## rplM – 50S ribosomal protein L13 in Acinetobacter baumannii

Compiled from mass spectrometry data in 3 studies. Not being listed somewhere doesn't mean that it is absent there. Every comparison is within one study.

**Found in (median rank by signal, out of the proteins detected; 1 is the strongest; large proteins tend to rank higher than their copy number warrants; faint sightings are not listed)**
cultured cells; no. 42 of 1800 (3 studies, 12 to 160)

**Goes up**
xanthocillin X-resistant mutants vs wild type, in Acinetobacter baumannii ATCC 19606 cells: 1.7-fold (n=4)
xanthocillin X vs DMSO, in Acinetobacter baumannii ATCC 19606 cells: 1.9-fold (n=4)